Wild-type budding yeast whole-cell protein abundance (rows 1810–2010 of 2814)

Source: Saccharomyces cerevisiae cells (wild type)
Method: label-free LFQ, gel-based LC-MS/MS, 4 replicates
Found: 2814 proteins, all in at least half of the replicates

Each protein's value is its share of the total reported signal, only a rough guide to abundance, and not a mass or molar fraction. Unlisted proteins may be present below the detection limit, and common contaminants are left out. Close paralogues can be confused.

rank	gene	share (ppm)
1810	DPH6	20
1811	UBA4	19
1812	RRP46	19
1813	EFG1	19
1814	YPL245W	19
1815	MRPS9	19
1816	UTP5	19
1817	STB3	19
1818	TAH18	19
1819	ESF1	19
1820	PBA1	19
1821	DBP8	19
1822	SUR7	19
1823	SCW10	19
1824	TMA17	19
1825	RIP1	19
1826	IML2	19
1827	MRPL19	19
1828	YJR142W	19
1829	RTT103	19
1830	SAP185	19
1831	MCM2	19
1832	DCP1	19
1833	HSE1	19
1834	VTI1	19
1835	MDE1	19
1836	NBA1	19
1837	YPR147C	19
1838	RQC1	19
1839	YCR090C	19
1840	YML082W	19
1841	TED1	19
1842	PCF11	19
1843	NCB2	19
1844	YMR196W	19
1845	MDH2	19
1846	DID4	19
1847	NNR2	18
1848	IES5	18
1849	SIM1	18
1850	SNX41	18
1851	LSM1	18
1852	GPI16	18
1853	PPN2	18
1854	IRR1	18
1855	YPL067C	18
1856	POS5	18
1857	GLC8	18
1858	YUH1	18
1859	ALG5	18
1860	XKS1	18
1861	ELP6	18
1862	RDL2	18
1863	VPS17	18
1864	AIM24	18
1865	ELF1	18
1866	MNP1	18
1867	YKR070W	18
1868	YOR238W	18
1869	ABZ1	18
1870	HIF1	18
1871	MRPL49	18
1872	UBP1	18
1873	VPS5	18
1874	SUA7	18
1875	URH1	18
1876	MRPL35	18
1877	PEP3	18
1878	STU2	18
1879	RCO1	18
1880	RRP8	18
1881	TIP20	17
1882	COG8	17
1883	MOT2	17
1884	RAD3	17
1885	TAF10	17
1886	MSH6	17
1887	TY2B-DR2/TY2B-GR2/TY2B-F/…	17
1888	BUL1	17
1889	BRR2	17
1890	YTA7	17
1891	RRP3	17
1892	YGR250C	17
1893	TFC1	17
1894	KAP120	17
1895	MAK16	17
1896	RRP15	17
1897	PTA1	17
1898	NUP53	17
1899	ARG8	17
1900	YDR476C	17
1901	MNN10	17
1902	TOR1	17
1903	MON2	17
1904	SEC2	17
1905	LOA1	17
1906	SGD1	17
1907	SPC2	17
1908	BUD23	16
1909	NAS2	16
1910	KRE6	16
1911	YPP1	16
1912	YGR117C	16
1913	VRG4	16
1914	YMR209C	16
1915	CRZ1	16
1916	NGL2	16
1917	VRP1	16
1918	SEM1	16
1919	RPP1	16
1920	HXT6/HXT7	16
1921	MCD4	16
1922	KRI1	16
1923	RGR1	16
1924	GYP6	16
1925	DUO1	16
1926	SUM1	16
1927	MRPS8	16
1928	SRC1	16
1929	MRP4	16
1930	OPI10	16
1931	ALG1	16
1932	JAC1	16
1933	COG3	16
1934	CST6	16
1935	CBP6	16
1936	RPF1	16
1937	NAB6	16
1938	ODC2	16
1939	TIM10	16
1940	PTK2	16
1941	PRP8	16
1942	CYC1	16
1943	RSM28	16
1944	MRPL1	16
1945	MRPL13	16
1946	ECM25	15
1947	GRH1	15
1948	CLP1	15
1949	GIP3	15
1950	GRX8	15
1951	RUD3	15
1952	PEX30	15
1953	DBP7	15
1954	MRP13	15
1955	PNP1	15
1956	WHI2	15
1957	FMS1	15
1958	CCC1	15
1959	MIC19	15
1960	KTR7	15
1961	ENT2	15
1962	RSM19	15
1963	ERG7	15
1964	UBP10	15
1965	HOS3	15
1966	GSY1	15
1967	POP1	15
1968	ARE2	15
1969	CAB5	15
1970	FHL1	15
1971	RCM1	15
1972	ZNG1	15
1973	NMA1	15
1974	MGR1	15
1975	YFH7	15
1976	ATP11	15
1977	BUD22	15
1978	IES1	15
1979	NBR9	15
1980	YCK2	15
1981	XPT1	15
1982	SDS24	15
1983	ENA5/ENA2/ENA1	15
1984	SIF2	15
1985	MRP21	15
1986	TLG2	15
1987	YSY6	15
1988	GPI17	15
1989	REG1	15
1990	PCT1	15
1991	RUP1	15
1992	ECM15	15
1993	CRH1	15
1994	PET123	15
1995	PTP1	15
1996	AST1	15
1997	SEC8	15
1998	TRS120	15
1999	SEC5	15
2000	NOP6	15
2001	PGD1	15
2002	RPC31	14
2003	NTA1	14
2004	YRB30	14
2005	MVP1	14
2006	RPB7	14
2007	COG5	14
2008	THI80	14
2009	DPB4	14
2010	YOR111W	14